glmS – Glutamine--fructose-6-phosphate aminotransferase [isomerizing] in Bacillus subtilis

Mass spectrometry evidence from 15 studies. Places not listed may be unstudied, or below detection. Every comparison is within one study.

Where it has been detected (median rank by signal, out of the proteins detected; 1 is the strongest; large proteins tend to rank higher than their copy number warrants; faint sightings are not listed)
• pellicle biofilm  #230 of 2500 (1 study)
• cultured cells  #270 of 1600 (9 studies, middle half 130 to 330)
• spores and germinating cells  #390 of 1500 (1 study)
• spores  #580 of 1500 (2 studies, 520 to 630)

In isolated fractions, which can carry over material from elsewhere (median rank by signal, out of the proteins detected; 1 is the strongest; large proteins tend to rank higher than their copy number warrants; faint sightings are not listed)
• cultured cells, soluble fraction  #190 of 1700 (1 study)
• cultured cells, cytosol  #230 of 930 (2 studies, 170 to 300)

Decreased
• 3% ethanol (60 min) vs untreated — Bacillus subtilis PY79 wild-type cells — 2-fold (n=3)
• 3% ethanol (60 min) vs untreated, in stressosome deletion strain — Bacillus subtilis PY79 cells with clean deletion of rsbRA-rsbS and all other stressosome components — 2.3-fold (n=3)
• 3% ethanol (60 min) vs untreated, in rsbRA/rsbS stop-codon strain — Bacillus subtilis PY79 cells with stop codons in rsbRA and rsbS and deletion of other stressosome components — 2.7-fold (n=3)
• transition phase vs late exponential phase, wild type — Bacillus subtilis 168 cells grown in LB — 1.6-fold (n=4)
• ymcA deletion vs (p)ppGpp0 parent, late exponential phase — Bacillus subtilis 168 cells grown in LB — 1.6-fold (n=4)
• 20 h vs 8 h of biofilm growth — pellicle biofilm of Bacillus subtilis NCIB 3610 — 2-fold (n=3)